Gallus gallus LOC107056877, AB hydrolase-1 domain-containing protein

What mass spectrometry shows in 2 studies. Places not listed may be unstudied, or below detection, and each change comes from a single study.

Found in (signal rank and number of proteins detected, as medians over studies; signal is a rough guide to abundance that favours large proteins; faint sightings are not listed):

  midbrain | no. 2500 of 5800 (1 study)

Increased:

  day 15 vs day 1 of chondrogenic culture, in chondrogenic micromass cultures from chicken embryonic limb bud chondroprogenitor cells: 2.2-fold (n=3)
  day 6 vs day 1 of chondrogenic culture, in chondrogenic micromass cultures from chicken embryonic limb bud chondroprogenitor cells: 4.2-fold (n=3)